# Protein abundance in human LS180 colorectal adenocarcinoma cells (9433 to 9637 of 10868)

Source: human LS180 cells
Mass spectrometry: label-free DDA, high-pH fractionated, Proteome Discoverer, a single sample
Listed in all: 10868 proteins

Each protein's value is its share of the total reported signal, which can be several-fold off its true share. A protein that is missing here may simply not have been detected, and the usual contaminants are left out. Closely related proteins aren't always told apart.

gene_name	abundance (ppm)
GCNT1	0.63
SMAD9	0.63
NEDD9	0.63
ARHGAP42	0.63
TMEM248	0.63
BCL2	0.63
MTMR8	0.63
FAAH2	0.62
QPCT	0.62
LRG1	0.62
SOWAHA	0.62
CARD8	0.62
GALNT13	0.62
LTBR	0.62
MOB3B	0.62
ARL16	0.62
CDHR5	0.62
FEM1C	0.62
POLR3GL	0.62
LGR5	0.61
PDE4A	0.61
ZNF737	0.61
HHLA2	0.61
SLC6A17	0.61
MYB	0.61
MANEAL	0.61
CRISPLD1	0.61
SH2B2	0.61
SLC16A6	0.61
ZNF557	0.61
GLI4	0.61
SH3BP5	0.61
PAX6	0.61
RNF223	0.61
ZNF589	0.61
SIM2	0.61
PTPN21	0.6
PTCH1	0.6
CCNE2	0.6
UBE2Q2	0.6
UGT1A8	0.6
ZNF224	0.6
TOMM40L	0.6
ATG4D	0.6
ZNF264	0.6
LRRK1	0.6
DNAJB5	0.6
ARHGAP45	0.6
BTBD3	0.6
BACH2	0.6
FAM234B	0.6
TP53INP2	0.59
FAAP20	0.59
IFI44	0.59
KATNBL1	0.59
BCAS1	0.59
SLC6A15	0.59
IKZF3	0.59
FAM200C	0.59
MAT1A	0.59
ZKSCAN3	0.59
ZNF432	0.59
FAM53C	0.59
USP35	0.59
KLHL20	0.59
ST7L	0.58
KCTD13	0.58
SPATA31E1	0.58
GBP3	0.58
DYRK2	0.58
ZMAT5	0.58
M1AP	0.58
PLEKHG4B	0.58
ASIC1	0.57
HTRA1	0.57
RCE1	0.57
WNK4	0.57
FAM174A	0.57
TMTC4	0.57
PTPRB	0.57
CCNQ	0.57
NR4A1	0.57
PCOLCE	0.57
TINAGL1	0.57
DOCK2	0.57
COL9A2	0.57
GAS2	0.57
PLEKHH1	0.57
CHST13	0.57
MARVELD1	0.57
SLC4A11	0.57
MZF1	0.57
ZNF836	0.57
RAB11FIP3	0.57
BORA	0.56
PLEKHA8	0.56
SCNM1	0.56
CNTFR	0.56
KLK5	0.56
HCN4	0.56
BCHE	0.56
CYP2W1	0.56
MAGEC1	0.56
SLC43A2	0.56
AVIL	0.56
SLPI	0.56
TNFAIP1	0.56
DIRAS1	0.56
LDAF1	0.56
NAGS	0.56
ACBD7	0.56
TDRP	0.55
PIP5K1B	0.55
IKZF2	0.55
ABHD13	0.55
SYN2	0.55
ARHGAP28	0.55
ITGA8	0.55
CPLANE1	0.55
PRPH	0.55
HGFAC	0.55
MAGED4	0.55
CA5B	0.55
PLCXD1	0.54
HOXB13	0.54
GRK3	0.54
ZC3H10	0.54
ANKRD13B	0.54
SPIRE2	0.54
RASSF6	0.54
GNA14	0.54
IMMP1L	0.54
ANKS3	0.54
THBS3	0.54
ZNF57	0.54
SDK1	0.54
C1RL	0.54
PEX11A	0.54
RWDD3	0.54
PDE7A	0.54
TNFRSF10C	0.54
MDM4	0.54
CHST9	0.54
LETM2	0.54
ITGBL1	0.54
ZNF226	0.54
WSB2	0.54
OSCP1	0.53
CDH13	0.53
ABTB3	0.53
FSTL3	0.53
ULBP1	0.53
UGT2B17	0.53
FASTK	0.53
SHQ1	0.53
ADAM12	0.53
ZNF219	0.53
LIAT1	0.53
BCL7B	0.53
ADAMTS1	0.53
KBTBD8	0.53
ZG16B	0.52
KIF27	0.52
POMT2	0.52
THAP3	0.52
KIT	0.52
PELI2	0.52
CCDC66	0.52
TMEM164	0.52
GCNT2	0.52
FGFR1	0.52
PCDHB5	0.52
REXO5	0.52
TSPYL2	0.52
DYRK1B	0.52
RXYLT1	0.52
SAMD11	0.52
RNF26	0.52
YIPF2	0.52
CPAMD8	0.51
METTL25B	0.51
NDST2	0.51
CGRRF1	0.51
ORM2	0.51
LACC1	0.51
PRICKLE2	0.51
METTL6	0.51
LIFR	0.51
TRIM39	0.51
NUDT22	0.51
ANKRD13C	0.51
DKK3	0.51
ZNF268	0.51
ELMO1	0.51
PRDM4	0.51
ZNF436	0.51
LRIG1	0.5
CPEB1	0.5
ASAH2	0.5
NID2	0.5
PIK3IP1	0.5
CRYM	0.5
NOXA1	0.5
DMGDH	0.5
EIF1	0.5